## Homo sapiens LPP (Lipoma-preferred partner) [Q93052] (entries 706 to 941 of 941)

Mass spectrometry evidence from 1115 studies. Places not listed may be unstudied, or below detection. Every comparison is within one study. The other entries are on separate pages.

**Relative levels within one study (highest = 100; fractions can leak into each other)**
GAMG cells 100, U2OS cells 85, A549 cells 83, LNCaP cells 79, down to K562 cells 2
SNU-387 cells 100, HepG2 cells 65, HLF cells 63, Huh-6 cells 62, down to HLE cells 38
NCI-H1437 cells culture medium 100, NCI-H1975 cells culture medium 64, NCI-H23 cells culture medium 31
pancreatic stellate cells 100, PANC-1 and stellate cell co-culture 28, PANC-1 cells 21
pancreatic stellate cells 100, PANC-1 and stellate cell co-culture 58, PANC-1 cells 42
KURAMOCHI cells 100, SK-OV-3 cells 75, JHOC-5 cells 58, NIH:OVCAR-3 cells 43, down to A2780 cells 26
gastric tumor stroma 100, gastric tumor tissue immune cells 9, gastric tumor tissue 8
fractions of neural stem cells: cytosol 100, whole 78, nucleus 27
fractions of aorta: whole extract 100, heparin cation exchange peak 49, anion exchange late peak 41

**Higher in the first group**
human A549-ACE2 cells; SARS-CoV-2 infection (24 h) vs uninfected: 1.5-fold (n=2)
human A673 Ewing sarcoma cells with doxycycline-inducible EWSR1-FLI1 shRNA; doxycycline-induced EWSR1-FLI1 knockdown vs untreated: 2.9-fold (n=3)
human ASC/TERT1 adipose-derived mesenchymal stem cells carrying an empty vector; osteogenic induction for 14 days vs growth medium (day 0), mock control cells: 2-fold (n=3)
human ASC/TERT1 adipose-derived mesenchymal stem cells carrying a control shRNA vector; osteogenic induction for 14 days vs growth medium (day 0), control shRNA cells: 1.6-fold (n=3)
human Calu-3 cells; SARS-CoV-2 infection (24 h) vs mock: 1.8-fold (n=3)
cultured human cells (FamC set); Torin vs DMSO: 1.3-fold (n=4)
embryoid bodies differentiated from human H9 embryonic stem cells vs human H9 embryonic stem cells; embryoid body differentiation vs undifferentiated stem cells: 1.4-fold (n=3)
human EW-1 Ewing sarcoma cells with doxycycline-inducible EWSR1-FLI1 shRNA; doxycycline-induced EWSR1-FLI1 knockdown vs untreated: 1.9-fold (n=3)
microdissected parenchymal regions of pancreas from pancreatic ductal adenocarcinoma patients; neoplastic parenchyma vs histologically healthy acinar parenchyma: 1.5-fold (n=9)
human GSC456 glioblastoma stem cells; YRDC knockdown vs control knockdown, both in high threonine medium: 1.4-fold (n=4)
human HCT116 colorectal cancer cells; CSC-enriched spheroids in serum-free 3D culture vs adherent parental cells in serum-containing medium: 2.6-fold (n=3)
human HEK293 cells; MRPS31 knockout vs wild type: 1.9-fold (n=4)
human HEK293 cells; COX6B1 knockout vs wild type: 1.9-fold (n=3)
human HEK293 cells; ATP5F1B knockout vs wild type: 2-fold (n=3)
human HEK293 cells; SDHA knockout vs control: 1.6-fold (n=3)
human HEK293T cells; chronic heat stress 39 °C for 4 days vs 37 °C, wild type: 1.6-fold (n=3)
human HEK293T cells; chronic heat stress 39 °C for 4 days vs 37 °C, Hsp90α knockout: 2.7-fold (n=3)
human HEK293T cells; chronic heat stress 39 °C for 4 days vs 37 °C, Hsp90β knockout: 2.1-fold (n=3)
human induced pluripotent stem cells undergoing hepatogenic differentiation; day 12 of hepatogenic differentiation vs day 0 undifferentiated: 1.7-fold (n=4)
human induced pluripotent stem cells undergoing hepatogenic differentiation; day 12 of HC3X differentiation vs day 0 undifferentiated: 1.7-fold (n=4)
human induced pluripotent stem cells undergoing hepatogenic differentiation; day 20 of HC3X differentiation vs day 0 undifferentiated: 1.5-fold (n=4)
human HL-60 clone 15 cells; sodium butyrate plus IL-5 (5 days) vs undifferentiated: quantified only in Butyrate + IL-5 (n=4)
human HT29 colorectal cancer cells; PHD2 and GSTP1 double knockout vs control: 1.9-fold (n=3)
induced hepatocytes differentiated from human iPSCs in culture vs human induced pluripotent stem cells; induced hepatocytes vs iPSCs, both control: 2.7-fold (n=5)
day-12 induced neurons derived from human H9 embryonic stem cells; FAM134A/B/C, TEX264 and CCPG1 quintuple knockout vs wild type: 1.6-fold (n=3)
decellularized extracellular matrix deposited by iPSC-derived cardiac fibroblasts; pro-fibrotic conditions (no bFGF, higher seeding density) vs control (bFGF): 2.3-fold (n=3)
human iPSC-derived cardiomyocytes; day 60 vs day 5 of maturation, wild type: 11-fold (n=3)
human iPSC-derived cardiomyocytes; day 60 vs day 5 of maturation, cTnC D65A mutant: 2.4-fold (n=3)
human iPSC-derived endothelial cells vs human induced pluripotent stem cells; iPSC-derived endothelial cells (day 21) vs undifferentiated iPSCs: 6.7-fold (n=3)
human induced pluripotent stem cells differentiated into keratinocytes in culture; day 17 of differentiation vs day 0: 1.6-fold (n=5)
human induced pluripotent stem cells differentiated into keratinocytes in culture; passage 0 vs day 17 of differentiation: 1.7-fold (n=5)
human jejunal enteroids derived from adult stem cells; apical-out suspension culture vs Matrigel culture, both in differentiation medium for 6 days: 1.5-fold (n=4)
human KGN granulosa tumor cells; PUM2 siRNA vs non-targeting siRNA: 1.6-fold (n=3)
RIPA-soluble protein fraction of human liver tissue; severe alcohol-related hepatitis vs healthy liver: 2.2-fold (n=11)
RIPA-soluble protein fraction of human liver tissue; alcohol-related cirrhosis vs healthy liver: 2.3-fold (n=11)
human LNCaP prostate cancer cells grown as 3D organoids in matrix; apalutamide-resistant vs parental: 1.7-fold (n=4)
human LNCaP cells grown in charcoal-stripped serum medium; 10 nM R1881 vs ethanol vehicle: 2-fold (n=3)
human MCF10A cells; TGF-β1 (10 days) vs untreated: 1.6-fold (n=2)
human MCF-7 breast cancer cells; FGF2 (24 h) vs control: 1.6-fold (n=3)
human MCF7 breast cancer cells; long-term estrogen-deprived (LTED) vs parental, both serum-starved and unstimulated: 1.6-fold (n=3)
human MCF7 breast cancer cells; long-term estrogen-deprived (LTED) cells in their own estrogen-free medium vs parental cells in normal medium: 1.9-fold (n=3)
human MCF7 breast cancer cells; long-term estrogen deprivation vs parental regular medium: 1.8-fold (n=3)
human MDA-MB-231 triple-negative breast cancer cells; cisplatin-resistant vs cisplatin-sensitive: 2.1-fold (n=3)
human MDA-MB-231 breast cancer cells; palbociclib (7 days) vs DMSO, serum-free medium for the last 24 h: 1.5-fold (n=3)
human MDA-MB-231 breast cancer cells vs human MCF-10A breast epithelial cells; MDA-MB-231 triple-negative breast cancer cells vs non-tumorigenic MCF-10A cells: 1.8-fold (n=9)
human MHH-ES-1 Ewing sarcoma cells with doxycycline-inducible EWSR1-FLI1 shRNA; doxycycline-induced EWSR1-FLI1 knockdown vs untreated: 2.4-fold (n=3)
human MM.1S multiple myeloma cells; YKL-06-102 (24 h) vs DMSO: 1.4-fold (n=2)
human OCI-Ly8 diffuse large B cell lymphoma cells; DOT1L inhibitor plus EZH2 inhibitor vs DMSO: 1.8-fold (n=4)
human PANC-1 pancreatic cancer cells; RMC-7977 (168 h) vs DMSO: 1.5-fold (n=3)
formalin-fixed paraffin-embedded pancreas tissue from people; pancreatic ductal adenocarcinoma vs normal: 3.6-fold (n=9)
human PC3 prostate cancer cells vs human RWPE-1 benign prostate epithelial cells; PC3 prostate cancer cells vs benign RWPE-1 cells, both in MEM: 2-fold (n=3)
human POE Ewing sarcoma cells with doxycycline-inducible EWSR1-FLI1 shRNA; doxycycline-induced EWSR1-FLI1 knockdown vs untreated: 1.6-fold (n=3)
right ventricular myocardium of human hearts; HFrEF with right ventricular dysfunction vs non-failing donor hearts: 1.5-fold (n=10)
human SH-SY5Y neuroblastoma cells; heterozygous USP7 knockout vs wild type, undifferentiated: 5.2-fold (n=3)
human SH-SY5Y neuroblastoma cells; FT671 vs DMSO, undifferentiated: 3.4-fold (n=3)
formalin-fixed paraffin-embedded soft tissue sarcoma tumours from patients; leiomyosarcoma vs undifferentiated pleomorphic sarcoma: 4.5-fold (n=10)
human SW620 colorectal adenocarcinoma cells vs human SW480 colorectal adenocarcinoma cells; SW620 vs SW480 cells: 1.3-fold (n=3)
syncytiotrophoblasts differentiated in culture from human trophoblast stem cells; BAP1 overexpression vs control, after syncytiotrophoblast differentiation: 2.6-fold (n=3)
laser-microdissected grey matter of temporal cortex from human post-mortem brain; semantic dementia vs non-demented controls: 2.1-fold (n=22)
post-mortem middle temporal lobe grey matter from human donors; early-onset Alzheimer's disease vs age-matched cognitively unimpaired younger controls: 1.8-fold (n=11)
formalin-fixed paraffin-embedded testis biopsies from men with azoospermia; Sertoli cell only syndrome vs obstructive azoospermia with normal spermatogenesis: 2.8-fold (n=9)
PMA-differentiated human THP-1 macrophages vs human THP-1 cells; PMA-differentiated M0 macrophages vs undifferentiated THP-1 monocytes: 1.6-fold (n=3)
human U1 promonocytic cells latently infected with HIV-1; prostratin vs untreated: 1.5-fold (n=3)
human U251 glioblastoma cells under continuous temozolomide treatment; temozolomide for 3 days vs untreated: 1.7-fold (n=5)
human U251 glioblastoma cells under continuous temozolomide treatment; temozolomide for 6 days vs untreated: 1.7-fold (n=5)
chromatin fraction of human U2OS cells; H2O2 (5 min) vs untreated: 2-fold (n=4)
human U937 promonocytic cells; DON plus prostratin vs untreated: 1.4-fold (n=3)
secreted proteins in culture medium of human WI-26 fibroblasts; GRASP55 knockout vs wild type: 1.6-fold (n=4)

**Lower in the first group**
adrenal gland tissue from children; adrenocortical tumour vs normal adrenal tissue: 2.4-fold (n=32)
primary human brain astrocytes cultured from healthy cortical tissue; HIV-1 and SARS-CoV-2 co-infection vs mock: 1.6-fold (n=3)
primary B cells isolated from human peripheral blood and cultured; EBV infection (2 days) vs uninfected: 1.6-fold (n=3)
primary B cells isolated from human peripheral blood and cultured; EBV infection (4 days) vs uninfected: 1.8-fold (n=3)
primary B cells isolated from human peripheral blood and cultured; EBV infection (7 days) vs uninfected: 2.5-fold (n=3)
primary B cells isolated from human peripheral blood and cultured; EBV infection (14 days) vs uninfected: 3-fold (n=3)
primary B cells isolated from human peripheral blood and cultured; EBV infection (28 days) vs uninfected: 3.8-fold (n=3)
human bone marrow-derived mesenchymal stromal cells expanded in culture; adipogenic differentiation (14 days) vs undifferentiated: 1.9-fold (n=5)
human Calu-3 lung adenocarcinoma cells; alpha variant SARS-CoV-2 (7 days) vs not infected: 1.5-fold (n=3)
human cerebral organoids derived from stem cells; day 25 vs day 0 of differentiation: 1.6-fold (n=4)
human cerebral organoids derived from stem cells; day 43 vs day 0 of differentiation: 2.2-fold (n=4)
human cerebral organoids derived from stem cells; day 70 vs day 0 of differentiation: 2.2-fold (n=4)
human cerebral organoids derived from stem cells; day 120 vs day 0 of differentiation: 2-fold (n=4)
primary chronic lymphocytic leukemia B cells from peripheral blood of patients, cultured ex vivo; 96 h after BCR stimulation vs before stimulation: 1.6-fold (n=6)
formalin-fixed paraffin-embedded tissue from colorectal cancer patients; primary colorectal cancer tumour vs normal colon tissue: 2.1-fold (n=16)
10-week cortical organoids differentiated from human induced pluripotent stem cells vs human induced pluripotent stem cells (UCLiOO017-A-1 line); cortical organoids (IDMA medium) vs undifferentiated iPSCs: 17-fold (n=3)
10-week cortical organoids differentiated from human induced pluripotent stem cells vs human induced pluripotent stem cells (UCLiOO017-A-1 line); cortical organoids (BrainPhys medium) vs undifferentiated iPSCs: 9.8-fold (n=3)
human neural stem cells differentiated in culture for 14 days vs human neural stem cells in culture; 14 days of differentiation (PBS) vs undifferentiated: 3.7-fold (n=3)
human neocortex-derived neuroepithelial stem cell cultures; 30 days of differentiation vs undifferentiated stem cells: 8.8-fold (n=3)
human neocortex-derived neuroepithelial stem cell cultures; 60 days of differentiation vs undifferentiated stem cells: 5.7-fold (n=3)
human neocortex-derived neuroepithelial stem cell cultures; 90 days of differentiation vs undifferentiated stem cells: 5.3-fold (n=3)
human neocortex-derived neuroepithelial stem cell cultures; 120 days of differentiation vs undifferentiated stem cells: 6.4-fold (n=2)
human HCT116 colorectal cancer cells; BRG1 knockout after 8 months vs early time point: 1.6-fold (n=2)
human HFF-1 foreskin fibroblasts; HCMV infection (48 h) vs mock, in wild-type cells: 1.7-fold (n=4)
human HFF-1 foreskin fibroblasts; HCMV infection (72 h) vs mock, in wild-type cells: 2.5-fold (n=4)
human HFF-1 foreskin fibroblasts; HCMV infection (72 h) vs mock, in ZAP knockout cells: 1.8-fold (n=4)
human HMC3 microglial cells; Torin2 (24 h) vs DMSO: 1.7-fold (n=3)
human hiPSC-derived Ngn2-induced neurons vs human hiPSCs; Ngn2-induced neurons (18 days) vs hiPSCs: 8.2-fold (n=2)
H9 human embryonic stem cells differentiating into induced neurons by NGN2 induction; day 2 vs day 0 of neuronal differentiation: 1.4-fold (n=2)
H9 human embryonic stem cells differentiating into induced neurons by NGN2 induction; day 4 vs day 0 of neuronal differentiation: 1.5-fold (n=2)
H9 human embryonic stem cells differentiating into induced neurons by NGN2 induction; day 6 vs day 0 of neuronal differentiation: 1.8-fold (n=2)
H9 human embryonic stem cells differentiating into induced neurons by NGN2 induction; day 8 vs day 0 of neuronal differentiation: 2.1-fold (n=2); this study has 2 more such comparisons
human iPSC-derived NGN2-induced glial-free excitatory neurons (igNeurons) differentiated from iPSCs; 9 days of differentiation vs undifferentiated iPSCs: 4-fold (n=3)
human iPSC-derived NGN2-induced glial-free excitatory neurons (igNeurons) differentiated from iPSCs; day 15 vs day 9 of differentiation: 1.8-fold (n=3)
human iPSC-derived NGN2-induced glial-free excitatory neurons (igNeurons) differentiated from iPSCs; day 40 neurons vs undifferentiated iPSCs: 4.6-fold (n=3)
human iPSC-derived cells carrying doxycycline-inducible NGN2, cultured feeder-free; day 7 of neuronal induction vs undifferentiated iPSCs: 5.5-fold (n=3)
human iPSC-derived cells carrying doxycycline-inducible NGN2, cultured feeder-free; day 14 of neuronal induction vs undifferentiated iPSCs: 8.5-fold (n=3)
human induced pluripotent stem cells 201B7 vs human dermal fibroblasts HDF1388 in culture; iPSC 201B7 vs parental dermal fibroblasts: 3-fold (n=3)
infrarenal abdominal aorta tissue from human adults; aneurysm tissue without thrombus vs control aorta: 7.6-fold (n=5)
human KOLF2.1J iPSCs differentiated into neurons in culture; day 3 of neuronal differentiation vs undifferentiated iPSCs: 2.1-fold (n=5)
human KOLF2.1J iPSCs differentiated into neurons in culture; day 7 of neuronal differentiation vs undifferentiated iPSCs: 4.5-fold (n=5)
human KOLF2.1J iPSCs differentiated into neurons in culture; day 10 of neuronal differentiation vs undifferentiated iPSCs: 4.9-fold (n=5)
human KOLF2.1J iPSCs differentiated into neurons in culture; day 14 of neuronal differentiation vs undifferentiated iPSCs: 6.3-fold (n=5); this study has 2 more such comparisons
human NGN3-inducible iPSC-derived neurons (NGN3m line) differentiated in culture; day 3 vs day 0 of doxycycline-induced NGN3 differentiation: 2.1-fold (n=3)
human NGN3-inducible iPSC-derived neurons (NGN3m line) differentiated in culture; day 5 vs day 0 of doxycycline-induced NGN3 differentiation: 3.5-fold (n=3)
human NGN3-inducible iPSC-derived neurons (NGN3m line) differentiated in culture; day 5 vs day 3 of doxycycline-induced NGN3 differentiation: 1.7-fold (n=3)
human Ff-I01 iPSCs differentiated into hepatocyte-like cells in 2D culture; day 17 of differentiation vs day 0 iPSCs: 1.5-fold (n=2)
human K029A melanoma cells; chronic BRAF-inhibitor resistant vs parental, both DMSO-treated: 1.8-fold (n=3)
adjacent non-tumour kidney tissue from patients with chromophobe renal cell carcinoma; chromophobe renal cell carcinoma tumour vs adjacent healthy kidney tissue: 2.7-fold (n=10)
immortalized human KM155C25 skeletal muscle satellite cells; differentiation day 3 (72 h) vs proliferating myoblasts (day -1): 1.5-fold (n=3)
immortalized human KM155C25 skeletal muscle satellite cells; differentiation day 4 (96 h) vs proliferating myoblasts (day -1): 1.6-fold (n=3)
fresh-frozen tumour tissue from patients with liver or bile duct cancers; hepatocellular carcinoma vs intrahepatic cholangiocarcinoma on normal liver: 3.4-fold (n=6)
liver tissue of patients with metastatic colorectal cancer vs colon tissue of patients with metastatic colorectal cancer; liver metastasis vs normal adjacent colon mucosa: 3.1-fold (n=4)
early-stage non-small cell lung cancer tumours; large cell neuroendocrine carcinoma vs adenocarcinoma: 1.3-fold (n=10)
human MDA-MB-468 breast cancer cells; CD44 siRNA knockdown vs control: 1.4-fold (n=3)
WHO grade I meningioma tumour tissue from patients; formalin-fixed paraffin-embedded vs fresh frozen preservation: 2.9-fold (n=8)
monocyte-derived myeloid cells from healthy human blood donors; CAF-induced MDSC vs immature dendritic cells: 1.9-fold (n=3)
human pancreatic ductal adenocarcinoma cells; JWJ-01-306 (3 days) vs DMSO: 2.3-fold (n=3)
human pancreatic ductal adenocarcinoma cells; sotorasib plus JWJ-01-306 vs sotorasib alone (3 days): 2.6-fold (n=3)
human pancreatic ductal adenocarcinoma cells; JWJ-01-306 (5 days) vs DMSO: 2.8-fold (n=3)
human pancreatic ductal adenocarcinoma cells; sotorasib plus JWJ-01-306 vs sotorasib alone (5 days): 3.5-fold (n=3)
human PaTu-8902 pancreatic cancer cells; 5 uM brequinar (24 h) vs DMSO: 1.4-fold (n=3)
human PaTu-8902 pancreatic cancer cells; 500 nM brequinar (7 days) vs DMSO: 1.7-fold (n=3)
human PaTu-8902 pancreatic cancer cells; 5 uM brequinar (7 days) vs DMSO: 1.5-fold (n=3)
human SEM B-cell acute lymphoblastic leukemia cells carrying an auxin-inducible degron on CTCF; CTCF degradation by IAA (24 h) vs untreated: 1.4-fold (n=3)
human SEM B-cell acute lymphoblastic leukemia cells carrying an auxin-inducible degron on CTCF; CTCF degradation by IAA (48 h) vs untreated: 1.8-fold (n=3)
in vitro differentiated human SGBS adipocytes; 10 µM TBBPS vs DMSO (8 days): 1.6-fold (n=4)
in vitro differentiated human SGBS adipocytes; 10 µM TCBPS vs DMSO (8 days): 1.5-fold (n=4)
human SH-SY5Y neuroblastoma cells; differentiated vs undifferentiated, wild type: quantified only in Undiff WT (n=3)
full-thickness skin biopsies from leg wounds of healthy older adults; 2 days after wounding vs 1 day after wounding: 1.5-fold (n=14)
full-thickness skin biopsies from leg wounds of healthy older adults; 7 days after wounding vs 1 day after wounding: 2.1-fold (n=14)
human SUM159 breast cancer cells; MZ1-resistant vs parental: 1.5-fold (n=4)
human U-2 OS osteosarcoma cells; CPSF6 knockdown vs non-silencing control, both at 37 °C: 1.7-fold (n=4)
human U-2 OS osteosarcoma cells; CPSF6 knockdown vs non-silencing control, both at 39 °C: 1.9-fold (n=4)
human UM-Chor1 chordoma cells expressing Cas9; TBXT-inhibiting DARPin D4 vs control DARPin E3_5, both with non-targeting sgRNA: 1.6-fold (n=3)
tissue-engineered human veins; reconditioning with whole blood vs decellularized: 1.4-fold (n=15)

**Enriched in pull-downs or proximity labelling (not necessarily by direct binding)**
streptavidin pull-downs from human 16HBE bronchial epithelial cells; CAR-BirA BioID vs control construct: 65-fold (n=4)
neutravidin pull-downs of biotinylated proteins from human adipocytes differentiated in culture from adipose-derived progenitor cells; PLIN1-APEX2 labeling vs negative control without H2O2, both with forskolin: quantified only in PLIN1 Fsk (n=3)
streptavidin pull-downs from human cells expressing miniTurbo-OPTN-GFP; biotin labeling vs no biotin, both after bafilomycin A1 pretreatment: 4-fold (n=4)
BioID streptavidin pull-downs of BirA*-GR from human Flp-In T-REx 293 cells vs streptavidin pull-downs of BirA* control from human Flp-In T-REx 293 cells; BirA*-GR pull-down vs BirA* alone, both vehicle-treated: 5.6-fold (n=2)
streptavidin pull-downs of biotinylated proteins from human Flp-In T-REx 293 cells expressing FLAG-TurboID constructs; FLAG-TurboID-UPF1 vs FLAG-TurboID alone, in SMG7 knockout cells: quantified only in UPF1 SMG7 KO (n=3)
streptavidin pull-downs of biotinylated proteins from human Flp-In T-REx 293 cells expressing FLAG-TurboID constructs; FLAG-TurboID-UPF1 vs FLAG-TurboID alone, in SMG7 knockout cells with SMG5 knockdown: quantified only in UPF1 KO+SMG5 KD (n=3)
anti-V5 pull-downs from human HAP1 cells; GSE1-V5 pull-down vs untagged control pull-down, both etoposide-treated: 2.5-fold (n=3)
GFP-Trap pull-downs from human HEK293 cells overexpressing EGFP-tagged constructs; EGFP-MAST1 truncation mast116 pull-down vs EGFP alone: 9.1-fold (n=3)
GFP-Trap pull-downs from human HEK293 cells overexpressing EGFP-tagged constructs; EGFP-MAST1 truncation mast168 pull-down vs EGFP alone: 12-fold (n=3)
pull-downs from the nuclear fraction of DSP-crosslinked human HEK293-F cells; anti-CCT3 IP vs mock IgG IP, nuclear fraction: quantified only in nucleus CCT3 (n=4)
human 293T cells expressing APEX2 alone or APEX2-tagged ER exit site components; APEX2-SEC13 vs APEX2 alone, in parental cells: quantified only in PAR SEC13 (n=4)
anti-p53 (DO1) RIME pull-downs from nuclei of human HepG2 cells; p53 pull-down vs IgG control, in starvation medium: quantified only in p53 starvation (n=3)
streptavidin pull-downs from human HLF hepatocellular carcinoma cells expressing doxycycline-induced BirA-tagged proteins; BirA-alpha-catenin pull-down vs BirA empty vector: 77-fold (n=3)
streptavidin pull-downs from human hTERT RPE-1 cells after biotin labelling; BirA*-OPTN pull-down vs BirA* alone: quantified only in BirA*-OPTN (n=3)
anti-FLAG pull-downs from human Huh7 cells; ATG7(2) pull-down vs uninduced control pull-down: 2.1-fold (n=3)
streptavidin pull-downs of biotin-labelled proteins from MALT1-knockout Jurkat cells reconstituted with UltraID constructs; UltraID-MALT1 wild type vs UltraID-P2A-MALT1 control: 13-fold (n=3)
FLAG-GFP tandem affinity purifications from human MCF10A cells; FLAG-GFP PPP2R1A pull-down vs FLAG-GFP alone: quantified only in MCF10A PPP2R1A (n=3)
BAR pull-downs from human MCF7 cells; ERα BAR vs no-primary-antibody control: 6.1-fold (n=3)
FLAG-GFP tandem affinity purifications from human MDA-MB-231 cells; FLAG-GFP PPP2R1A pull-down vs FLAG-GFP alone: quantified only in MDA PPP2R1A (n=3)
streptavidin pull-downs from human NB4 promyelocytic leukemia cells differentiated with ATRA for 7 days; BirA-KINDLIN3 vs wild type, both with biotin: quantified only in BirA-KINDLIN3 + biotin (n=3)
immunoprecipitates from oocyte-like cells differentiated from human H9 embryonic stem cells with BMP4 and BOLL overexpression; anti-BOLL pull-down vs IgG control pull-down: 3.1-fold (n=2)
streptavidin pull-downs of biotin-phenol-labeled proteins from human UW228 medulloblastoma cells expressing FRS2 fusions; FRS2-APEX2 pull-down vs FRS2-mNeonGreen no-APEX control, in serum-free medium: 5.2-fold (n=3)

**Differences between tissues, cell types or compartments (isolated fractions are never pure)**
Homo sapiens; embryonal carcinoma cells vs foreskin fibroblasts: 28-fold lower (n=3)
Homo sapiens A549 cells; late vs early endosomes, infected without amphotericin B: 1.7-fold lower (n=3)
guanidine-HCl extracts of thoracic aortic aneurysm tissue from patients; anion exchange late peak vs protein extract: 1.7-fold lower (n=3)
guanidine-HCl extracts of thoracic aortic aneurysm tissue from patients; heparin cation exchange peak vs protein extract: 2.1-fold lower (n=4)
archival FFPE triple-negative breast cancer tissue, laser-microdissected cellular neighborhoods; immune-enriched vs tumor-enriched cellular neighborhood: 2.2-fold lower (n=4)
Homo sapiens culture medium; CAF secretome vs colorectal cancer cell secretome: 1.5-fold higher (n=9)
Homo sapiens; cancer-associated fibroblasts vs cancer cell lines: 4.2-fold higher (n=3)
Homo sapiens CD4+ T cells; nucleus vs cytosol, resting cells: 4.4-fold lower (n=3)
Homo sapiens CD4+ T cells; membrane/organelle fraction vs cytosol, resting cells: 3.3-fold lower (n=3)
cortical brain tissue of healthy adult humans; isolated cerebral vessels vs bulk cortical tissue: 4.9-fold higher (n=4)
Homo sapiens; embryonic stem cells vs foreskin fibroblasts: 2.7-fold lower (n=3)
Homo sapiens; fibroblasts vs embryonic stem cells: 1.8-fold lower (n=3)
Homo sapiens; fibroblastic focus vs adjacent alveoli: 2.3-fold higher (n=6)
laser-capture microdissected formalin-fixed lung tissue from humans; fibroblastic foci vs IPF alveoli: 10-fold higher (n=12)
Homo sapiens; fibroblasts vs iPSCs: 2.3-fold higher (n=3)
Homo sapiens; foreskin fibroblasts vs H9 embryonic stem cells: 1.6-fold higher (n=3)
Homo sapiens; foreskin fibroblasts vs HS980 embryonic stem cells: 1.5-fold higher (n=3)
Homo sapiens foreskin fibroblasts; nuclear vs cytoplasmic fraction, mock-infected: 4.8-fold lower (n=3)
Homo sapiens; tumor cell regions vs cancer-associated fibroblast regions: 12-fold lower (n=3)
Homo sapiens; HT-29 cells vs iPSCs: 1.7-fold lower (n=3)
Homo sapiens; HUVECs vs iPSCs: 3.8-fold higher (n=3)
Homo sapiens; hiPS cells vs HEK293 cells, both carrying inducible KRAB-dCas9: 2.8-fold higher (n=3)
Homo sapiens; KURAMOCHI vs OVSAHO cells: 2.3-fold higher (n=6)
Homo sapiens; KURAMOCHI vs NIHOVCAR3 cells: 2.2-fold higher (n=6)
Homo sapiens; KURAMOCHI vs CAOV3 cells: quantified only in KURAMOCHI (n=6)
human heart tissue biopsies from patients undergoing mitral valve surgery; left atrium vs left ventricle: 2.4-fold higher (n=3)
laser-microdissected formalin-fixed paraffin-embedded lung sections from people with idiopathic pulmonary fibrosis; blood vessels vs alveoli: 4.8-fold higher (n=3)
human neural stem cells; nucleus vs whole cell input: 2.5-fold lower (n=4)
human neural stem cells; nucleus vs cytosol: 3.4-fold lower (n=4)
Homo sapiens; stroma vs tumor epithelium: 3.5-fold higher (n=15)
Homo sapiens; PC3 vs 22RV1 cells, both vehicle controls in full medium: 1.6-fold lower (n=2)
Homo sapiens; RKO cells vs iPSCs: 2-fold lower (n=3)
Homo sapiens; tumor cell compartment vs stroma compartment, primary tumor: 8.7-fold lower (n=12)
Homo sapiens; whole adipose tissue vs stromal vascular fraction: 1.8-fold higher (n=7)

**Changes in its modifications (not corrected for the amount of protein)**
K162 acetylation (Q93052): human HAP1 cells; HDAC3 knockout with catalytically inactive HDAC3 vs wild type: 1.7-fold higher (n=3)
K176 acetylation (Q93052): human HAP1 cells; HDAC3 knockout with catalytically inactive HDAC3 vs wild type: 1.8-fold higher (n=3)
K327 acetylation (Q93052): human HAP1 cells; HDAC3 knockout with catalytically inactive HDAC3 vs wild type: 2.4-fold higher (n=3)
K461 acetylation (Q93052): human HAP1 cells; HDAC3 knockout with catalytically inactive HDAC3 vs wild type: 1.4-fold higher (n=3)
S151 phosphorylation (Q93052): human cardiac myocytes (HCM) in culture; 10% serum (10 min) vs untreated: 1.6-fold lower (n=4)
S151 phosphorylation (Q93052): human HaCaT cells; 10% serum (10 min) vs untreated: 2.3-fold lower (n=4)
S151 phosphorylation (Q93052): human T24 bladder cancer cells; hypoxia and glucose deprivation vs normoxia and glucose-replete: 2.1-fold lower (n=3)
S28 phosphorylation (Q93052): human BT-474 cells; 10% serum (10 min) vs untreated: 3.2-fold lower (n=4)
S28 phosphorylation (Q93052): human ML-1 cells; 10% serum (10 min) vs untreated: 13-fold higher (n=4)
S313 phosphorylation (Q93052): human cardiac myocytes (HCM) in culture; 10% serum (10 min) vs untreated: 2.5-fold higher (n=4)
S609 phosphorylation (Q93052): human D425 medulloblastoma cells; Prostetin (250 nM, 1 h) vs DMSO, both stimulated with bFGF: 1.8-fold lower (n=3)
T156 phosphorylation (Q93052): human cardiac myocytes (HCM) in culture; 10% serum (10 min) vs untreated: 4.2-fold lower (n=4)
T156 phosphorylation (Q93052): human DLD-1 cells; 10% serum (10 min) vs untreated: 17-fold lower (n=4)
T325 phosphorylation (Q93052): human cardiac myocytes (HCM) in culture; 10% serum (10 min) vs untreated: 2.1-fold higher (n=4)
T325 phosphorylation (Q93052): human ML-1 cells; 10% serum (10 min) vs untreated: 2.1-fold higher (n=4)
T333 phosphorylation (Q93052): human cardiac myocytes (HCM) in culture; 10% serum (10 min) vs untreated: 1.9-fold higher (n=4)
T610 phosphorylation (Q93052): human BL-2 Burkitt lymphoma cells; 30 min anti-IgM stimulation vs unstimulated, both with DMSO solvent: 1.7-fold higher (n=2)
Y137 phosphorylation (Q93052): human cardiac myocytes (HCM) in culture; 10% serum (10 min) vs untreated: 2.5-fold lower (n=4)
Y273 phosphorylation (Q93052): human cardiac myocytes (HCM) in culture; 10% serum (10 min) vs untreated: 4-fold higher (n=4)
Y300 phosphorylation (Q93052): human SW620 colorectal carcinoma cells; regorafenib, selumetinib, vemurafenib and GDC-0994 combination vs vehicle: 1.6-fold lower (n=2)
Y300 phosphotyrosine (Q93052): human TMD8 lymphoma cells expressing BTK; BTK L528W vs wild-type BTK, both DMSO-treated: 1.5-fold higher (n=2)
Y300 phosphotyrosine (Q93052): human TMD8 lymphoma cells expressing BTK; pirtobrutinib vs DMSO in BTK L528W cells: 2-fold lower (n=3)
Y301 phosphotyrosine (Q93052): washed blood platelets from healthy adult volunteers; CRP-XL (10 µg/ml, 5 min) vs resting: 2-fold higher (n=5)
Y317 phosphorylation (Q93052): human cardiac myocytes (HCM) in culture; 10% serum (10 min) vs untreated: 2.9-fold higher (n=4)
Y317 phosphorylation (Q93052): human ML-1 cells; 10% serum (10 min) vs untreated: 1.8-fold higher (n=4)
Y346 phosphotyrosine (Q93052): human TMD8 lymphoma cells expressing BTK; BTK L528W vs wild-type BTK, both DMSO-treated: 1.4-fold lower (n=2)
Y346 phosphotyrosine (Q93052): human TMD8 lymphoma cells expressing BTK; pirtobrutinib vs DMSO in wild-type BTK cells: 1.5-fold lower (n=2)